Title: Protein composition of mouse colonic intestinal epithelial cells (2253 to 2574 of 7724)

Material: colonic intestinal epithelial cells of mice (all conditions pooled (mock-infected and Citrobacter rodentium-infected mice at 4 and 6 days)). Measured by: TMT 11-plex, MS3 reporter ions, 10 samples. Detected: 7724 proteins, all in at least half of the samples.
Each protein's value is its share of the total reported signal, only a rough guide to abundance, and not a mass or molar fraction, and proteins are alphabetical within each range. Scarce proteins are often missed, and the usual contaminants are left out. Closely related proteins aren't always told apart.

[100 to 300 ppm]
Short/branched chain specific acyl-CoA dehydrogenase, mitochondrial (Acadsb)
Malonate--CoA ligase ACSF3, mitochondrial (Acsf3)
Alpha-centractin (Actr1a)
Disintegrin and metalloproteinase domain-containing protein 17 (Adam17)
ADP-ribosylhydrolase ARH1 (Adprh)
Aftiphilin (Aftph)
1-acyl-sn-glycerol-3-phosphate acyltransferase epsilon (Agpat5)
Serine/threonine-protein phosphatase 6 regulatory ankyrin repeat subunit A (Ankrd28)
Annexin A13 (Anxa13)
AP-1 complex subunit mu-1 (Ap1m1)
AP-3 complex subunit mu-1 (Ap3m1)
ADP-ribosylation factor GTPase-activating protein 1 (Arfgap1)
ADP-ribosylation factor GTPase-activating protein 2 (Arfgap2)
Rho GTPase-activating protein 18 (Arhgap18)
Rho GTPase-activating protein 32 (Arhgap32)
Rho GDP-dissociation inhibitor 2 (Arhgdib)
ADP-ribosylation factor-like protein 1 (Arl1)
Armadillo repeat-containing protein 8 (Armc8)
Autophagy-related protein 16-1 (Atg16l1)
Ubiquitin-like-conjugating enzyme ATG3 (Atg3)
Sodium/potassium-transporting ATPase subunit beta-2 (Atp1b2)
V-type proton ATPase subunit F (Atp6v1f)
Probable phospholipid-transporting ATPase IIA (Atp9a)
BAR/IMD domain-containing adapter protein 2 (Baiap2)
Branched-chain alpha-ketoacid dehydrogenase kinase (Bckdk)
B box and SPRY domain-containing protein (Bspry)
Bystin (Bysl)
Calmodulin-regulated spectrin-associated protein 3 (Camsap3)
Macrophage-capping protein (Capg)
Carbonyl reductase [NADPH] 3 (Cbr3)
Chromobox protein homolog 5 (Cbx5)
Coiled-coil and C2 domain-containing protein 1A (Cc2d1a)
Coiled-coil domain-containing protein 186 (Ccdc186)
Coiled-coil domain-containing protein 22 (Ccdc22)
Mitochondrial potassium channel (Ccdc51)
Vacuolar fusion protein CCZ1 homolog (Ccz1)
Cell division cycle protein 27 homolog (Cdc27)
Cyclin-dependent kinase 12 (Cdk12)
Cyclin-dependent kinase 13 (Cdk13)
Protein CDV3 (Cdv3)
Carboxylesterase 1F (Ces1f)
Chitinase domain-containing protein 1 (Chid1)
Creatine kinase B-type (Ckb)
Clathrin light chain B (Cltb)
Cap-specific mRNA (nucleoside-2'-O-)-methyltransferase 1 (Cmtr1)
CCR4-NOT transcription complex subunit 2 (Cnot2)
Protein canopy homolog 3 (Cnpy3)
Protein cordon-bleu (Cobl)
Conserved oligomeric Golgi complex subunit 6 (Cog6)
Collagen alpha-1(XIV) chain (Col14a1)
COP9 signalosome complex subunit 2 (Cops2)
Ubiquinone biosynthesis monooxygenase COQ6, mitochondrial (Coq6)
Adapter molecule crk (Crk)
Cathepsin S (Ctss)
CWF19-like protein 1 (Cwf19l1)
Dystroglycan 1 (Dag1)
m7GpppX diphosphatase (Dcps)
Dynactin subunit 4 (Dctn4)
Protein DDI1 homolog 2 (Ddi2)
Probable ATP-dependent RNA helicase DDX20 (Ddx20)
ATP-dependent RNA helicase DDX24 (Ddx24)
Endoribonuclease Dicer (Dicer1)
DIS3-like exonuclease 2 (Dis3l2)
DmX-like protein 1 (Dmxl1)
DnaJ homolog subfamily B member 12 (Dnajb12)
DnaJ homolog subfamily C member 2 (Dnajc2)
DnaJ homolog subfamily C member 8 (Dnajc8)
DnaJ homolog subfamily C member 9 (Dnajc9)
Endothelin-converting enzyme 1 (Ece1)
Ethylmalonyl-CoA decarboxylase (Echdc1)
ER degradation-enhancing alpha-mannosidase-like protein 3 (Edem3)
Polycomb protein EED (Eed)
EGF-containing fibulin-like extracellular matrix protein 1 (Efemp1)
EH domain-binding protein 1-like protein 1 (Ehbp1l1)
Histone-lysine N-methyltransferase EHMT2 (Ehmt2)
Eukaryotic translation initiation factor 1 (Eif1)
ELAV-like protein 1 (Elavl1)
ELMO domain-containing protein 2 (Elmod2)
Echinoderm microtubule-associated protein-like 2 (Eml2)
Histone acetyltransferase p300 (Ep300)
Band 4.1-like protein 4B (Epb41l4b)
Band 4.1-like protein 5 (Epb41l5)
DNA excision repair protein ERCC-6-like (Ercc6l)
ESF1 homolog (Esf1)
Fatty acid-binding protein, intestinal (Fabp2)
Acyl-CoA 6-desaturase (Fads2)
Protein Noxp20 (Fam114a1)
Protein FAM234A (Fam234a)
Protein FAM83E (Fam83e)
Filamin-binding LIM protein 1 (Fblim1)
L-fucose kinase (Fcsk)
Fermitin family homolog 3 (Fermt3)
FAD synthase (Flad1)
Dimethylaniline monooxygenase [N-oxide-forming] 2 (Fmo2)
Focadhesin (Focad)
Tyrosine-protein kinase FRK (Frk)
Tissue alpha-L-fucosidase (Fuca1)
Alpha-(1,3)-fucosyltransferase 4 (Fut4)
H/ACA ribonucleoprotein complex subunit 1 (Gar1)
Glutamyl-tRNA(Gln) amidotransferase subunit B, mitochondrial (Gatb)
Lysosomal acid glucosylceramidase (Gba1)
Vitamin D-binding protein (Gc)
2-amino-3-ketobutyrate coenzyme A ligase, mitochondrial (Gcat)
GRIP and coiled-coil domain-containing protein 1 (Gcc1)
Pro-glucagon (Gcg)
Glutamate--cysteine ligase regulatory subunit (Gclm)
Glutaredoxin-3 (Glrx3)
Guanine nucleotide-binding protein G(i) subunit alpha-2 (Gnai2)
Guanine nucleotide-binding protein G(q) subunit alpha (Gnaq)
Guanine nucleotide-binding protein-like 1 (Gnl1)
Golgi integral membrane protein 4 (Golim4)
G patch domain-containing protein 8 (Gpatch8)
Glypican-4 (Gpc4)
Gephyrin (Gphn)
Gasdermin-C3 (Gsdmc3)
Glycogen synthase kinase-3 beta (Gsk3b)
Eukaryotic peptide chain release factor GTP-binding subunit ERF3A (Gspt1)
Glutathione S-transferase P 1 (Gstp1)
Glutathione S-transferase theta-3 (Gstt3)
Maleylacetoacetate isomerase (Gstz1)
General transcription factor IIF subunit 1 (Gtf2f1)
Translation factor Guf1, mitochondrial (Guf1)
DNA helicase B (Helb)
Heterogeneous nuclear ribonucleoprotein H2 (Hnrnph2)
Hydroxysteroid dehydrogenase-like protein 2 (Hsdl2)
Hsp70-binding protein 1 (Hspbp1)
Inhibitor of Bruton tyrosine kinase (Ibtk)
Interferon gamma receptor 1 (Ifngr1)
Integrator complex subunit 12 (Ints12)
Integrator complex subunit 6 (Ints6)
Importin-9 (Ipo9)
Interferon regulatory factor 2-binding protein 2 (Irf2bp2)
Interferon regulatory factor 3 (Irf3)
Immunity-related GTPase family M protein 1 (Irgm1)
Integrin alpha-3 (Itga3)
Integral membrane protein 2B (Itm2b)
Influenza virus NS1A-binding protein homolog (Ivns1abp)
Lysine-specific demethylase 2A (Kdm2a)
Kinesin-like protein KIF16B (Kif16b)
Kinesin-like protein KIF23 (Kif23)
KRR1 small subunit processome component homolog (Krr1)
La-related protein 7 (Larp7)
Lipoyl synthase, mitochondrial (Lias)
Endoplasmic reticulum junction formation protein lunapark (Lnpk)
Leucine-rich repeat-containing protein 1 (Lrrc1)
Putative RNA-binding protein Luc7-like 2 (Luc7l2)
Mitogen-activated protein kinase 14 (Mapk14)
Alpha-1,3-mannosyl-glycoprotein 2-beta-N-acetylglucosaminyltransferase (Mgat1)
Alpha-1,6-mannosyl-glycoprotein 2-beta-N-acetylglucosaminyltransferase (Mgat2)
Beta-1,4-mannosyl-glycoprotein 4-beta-N-acetylglucosaminyltransferase (Mgat3)
Alpha-1,3-mannosyl-glycoprotein 4-beta-N-acetylglucosaminyltransferase A (Mgat4a)
E3 ubiquitin-protein ligase Midline-1 (Mid1)
GATOR2 complex protein MIOS (Mios)
Methylmalonic aciduria type A homolog, mitochondrial (Mmaa)
Molybdenum cofactor biosynthesis protein 1 (Mocs1)
Mannose-6-phosphate isomerase (Mpi)
Large ribosomal subunit protein uL10m (Mrpl10)
Large ribosomal subunit protein uL15m (Mrpl15)
Large ribosomal subunit protein uL2m (Mrpl2)
Large ribosomal subunit protein mL39 (Mrpl39)
Small ribosomal subunit protein bS6m (Mrps6)
Myocardin-related transcription factor B (Mrtfb)
mRNA turnover protein 4 homolog (Mrto4)
Mitochondrial carrier homolog 2 (Mtch2)
Myotubularin (Mtm1)
Phosphatidylinositol-3,5-bisphosphate 3-phosphatase MTMR6 (Mtmr6)
Mitochondrial ubiquitin ligase activator of NFKB 1 (Mul1)
Myeloid-derived growth factor (Mydgf)
Unconventional myosin-IXb (Myo9b)
Baculoviral IAP repeat-containing protein 1b (Naip2)
Neutrophil cytosol factor 1 (Ncf1)
Nuclear receptor coactivator 5 (Ncoa5)
NADH dehydrogenase [ubiquinone] 1 alpha subcomplex subunit 8 (Ndufa8)
Acyl carrier protein, mitochondrial (Ndufab1)
Complex I intermediate-associated protein 30, mitochondrial (Ndufaf1)
Protein arginine methyltransferase NDUFAF7, mitochondrial (Ndufaf7)
NADH dehydrogenase [ubiquinone] iron-sulfur protein 5 (Ndufs5)
Nectin-2 (Nectin2)
Ribosome quality control complex subunit NEMF (Nemf)
MKI67 FHA domain-interacting nucleolar phosphoprotein (Nifk)
NF-kappa-B-repressing factor (Nkrf)
NLR family CARD domain-containing protein 4 (Nlrc4)
NmrA-like family domain-containing protein 1 (Nmral1)
Nucleolar protein 6 (Nol6)
Nucleolar protein 16 (Nop16)
Neuroplastin (Nptn)
Histone-lysine N-methyltransferase NSD2 (Nsd2)
NudC domain-containing protein 1 (Nudcd1)
Acyl-coenzyme A diphosphatase NUDT19 (Nudt19)
Nucleoporin NUP35 (Nup35)
Opioid growth factor receptor (Ogfr)
Osteoclast-stimulating factor 1 (Ostf1)
Ubiquitin thioesterase OTUB1 (Otub1)
RNA polymerase II-associated factor 1 homolog (Paf1)
Platelet-activating factor acetylhydrolase 2, cytoplasmic (Pafah2)
p21-activated protein kinase-interacting protein 1 (Pak1ip1)
Protein mono-ADP-ribosyltransferase PARP12 (Parp12)
Alpha-parvin (Parva)
PRKC apoptosis WT1 regulator protein (Pawr)
PAX3- and PAX7-binding protein 1 (Paxbp1)
Pre-B-cell leukemia transcription factor-interacting protein 1 (Pbxip1)
Ethanolamine-phosphate cytidylyltransferase (Pcyt2)
2',5'-phosphodiesterase 12 (Pde12)
[Pyruvate dehydrogenase (acetyl-transferring)] kinase isozyme 1, mitochondrial (Pdk1)
PDZ domain-containing protein 8 (Pdzd8)
Xaa-Pro dipeptidase (Pepd)
6-phosphofructo-2-kinase/fructose-2,6-bisphosphatase 2 (Pfkfb2)
Serine/threonine-protein phosphatase PGAM5, mitochondrial (Pgam5)
6-phosphogluconolactonase (Pgls)
Pleckstrin homology-like domain family B member 1 (Phldb1)
Phytanoyl-CoA dioxygenase, peroxisomal (Phyh)
GPI-anchor transamidase (Pigk)
Phosphatidylinositol 3-kinase catalytic subunit type 3 (Pik3c3)
Phosphatidylinositol 3-kinase regulatory subunit alpha (Pik3r1)
Serine/threonine-protein kinase N2 (Pkn2)
Calcium-independent phospholipase A2-gamma (Pnpla8)
Peptidyl-prolyl cis-trans isomerase-like 1 (Ppil1)
Neurabin-2 (Ppp1r9b)
Serine/threonine-protein phosphatase 4 regulatory subunit 1 (Ppp4r1)
Peptidylprolyl isomerase domain and WD repeat-containing protein 1 (Ppwd1)
5'-AMP-activated protein kinase catalytic subunit alpha-1 (Prkaa1)
Protein kinase C alpha type (Prkca)
Proteasome subunit alpha type-2 (Psma2)
Proteasome subunit beta type-7 (Psmb7)
Pentatricopeptide repeat-containing protein 1, mitochondrial (Ptcd1)
Pentatricopeptide repeat-containing protein 2, mitochondrial (Ptcd2)
Prostaglandin reductase 1 (Ptgr1)
Tyrosine-protein phosphatase non-receptor type 3 (Ptpn3)
Pumilio homolog 1 (Pum1)
Ras-related protein Rab-27B (Rab27b)
Ras-related protein Rab-32 (Rab32)
GEL complex subunit OPTI (Rab5if)
Ras-related protein Rab-8A (Rab8a)
Rab GTPase-binding effector protein 2 (Rabep2)
Rab5 GDP/GTP exchange factor (Rabgef1)
Rap1 GTPase-activating protein 2 (Rap1gap2)
Ras and EF-hand domain-containing protein homolog (Rasef)
RB1-inducible coiled-coil protein 1 (Rb1cc1)
RNA-binding protein 27 (Rbm27)
Replication factor C subunit 1 (Rfc1)
Replication factor C subunit 2 (Rfc2)
Replication factor C subunit 3 (Rfc3)
Chaperone Ric-8A (Ric8a)
Antiviral innate immune response receptor RIG-I (Rigi)
Regulator of MON1-CCZ1 complex (Rmc1)
Large ribosomal subunit protein eL43 (Rpl37a)
Large ribosomal subunit protein eL38 (Rpl38)
Small ribosomal subunit protein eS21 (Rps21)
Small ribosomal subunit protein eS26 (Rps26)
Ras-related GTP-binding protein C (Rragc)
NAD(P)H oxidoreductase RTN4IP1, mitochondrial (Rtn4ip1)
Protein strawberry notch homolog 1 (Sbno1)
Secretory carrier-associated membrane protein 1 (Scamp1)
Lysosome membrane protein 2 (Scarb2)
Sec1 family domain-containing protein 2 (Scfd2)
Syntenin-2 (Sdcbp2)
Sentrin-specific protease 3 (Senp3)
O-phosphoseryl-tRNA(Sec) selenium transferase (Sepsecs)
SH2 domain-containing protein 4A (Sh2d4a)
SH3 domain-containing kinase-binding protein 1 (Sh3kbp1)
Electrogenic sodium bicarbonate cotransporter 1 (Slc4a4)
Sodium/hydrogen exchanger 1 (Slc9a1)
Sodium/hydrogen exchanger 3 (Slc9a3)
Antileukoproteinase (Slpi)
SWI/SNF-related matrix-associated actin-dependent regulator of chromatin subfamily A member 2 (Smarca2)
SWI/SNF-related matrix-associated actin-dependent regulator of chromatin subfamily D member 2 (Smarcd2)
Telomerase-binding protein EST1A (Smg6)
U1 small nuclear ribonucleoprotein A (Snrpa)
Small nuclear ribonucleoprotein E (Snrpe)
Sorting nexin-13 (Snx13)
Sorting nexin-7 (Snx7)
Sterol O-acyltransferase 1 (Soat1)
Superoxide dismutase [Cu-Zn] (Sod1)
SRSF protein kinase 1 (Srpk1)
Serine/arginine repetitive matrix protein 1 (Srrm1)
Serine/arginine-rich splicing factor 2 (Srsf2)
Serine/arginine-rich splicing factor 5 (Srsf5)
Type 2 lactosamine alpha-2,3-sialyltransferase (St3gal6)
Beta-galactoside alpha-2,6-sialyltransferase 1 (St6gal1)
Cohesin subunit SA-1 (Stag1)
Signal transducer and transcription activator 6 (Stat6)
Double-stranded RNA-binding protein Staufen homolog 1 (Stau1)
SURP and G-patch domain-containing protein 1 (Sugp1)
Synaptojanin-1 (Synj1)
Protein TASOR (Tasor)
Transducin beta-like protein 2 (Tbl2)
Ribosome quality control complex subunit TCF25 (Tcf25)
Testis-expressed protein 10 (Tex10)
Mitochondrial import inner membrane translocase subunit Tim13 (Timm13)
Toll-like receptor 3 (Tlr3)
Transmembrane and coiled-coil domain protein 3 (Tmcc3)
Transmembrane emp24 domain-containing protein 3 (Tmed3)
Putative divalent cation/proton antiporter TMEM165 (Tmem165)
Transmembrane protease serine 4 (Tmprss4)
Thioredoxin-related transmembrane protein 2 (Tmx2)
Transportin-1 (Tnpo1)
Trinucleotide repeat-containing gene 6B protein (Tnrc6b)
Tensin-3 (Tns3)
Mitochondrial import receptor subunit TOM34 (Tomm34)
Transformer-2 protein homolog beta (Tra2b)
E3 ubiquitin-protein ligase Trim36 (Trim36)
TRIO and F-actin-binding protein (Triobp)
CCA tRNA nucleotidyltransferase 1, mitochondrial (Trnt1)
Gamma-tubulin complex component 3 (Tubgcp3)
Thioredoxin domain-containing protein 12 (Txndc12)
Ubiquitin-like modifier-activating enzyme 5 (Uba5)
Ubiquitin-conjugating enzyme E2 L3 (Ube2l3)
Ubiquitin-conjugating enzyme E2 Z (Ube2z)
E3 ubiquitin-protein ligase UHRF1 (Uhrf1)
Something about silencing protein 10 (Utp3)
Synaptic vesicle membrane protein VAT-1 homolog (Vat1)
Vacuolar protein sorting-associated protein 45 (Vps45)
Syndetin (Vps50)
Vacuolar protein sorting-associated protein 51 homolog (Vps51)
Vacuolar protein sorting-associated protein 52 homolog (Vps52)
Serine/threonine-protein kinase VRK2 (Vrk2)
WW domain-containing adapter protein with coiled-coil (Wac)
WD repeat-containing protein 26 (Wdr26)
pre-mRNA 3' end processing protein WDR33 (Wdr33)
Exportin-4 (Xpo4)
Zinc finger FYVE domain-containing protein 1 (Zfyve1)
Zinc finger MYM-type protein 2 (Zmym2)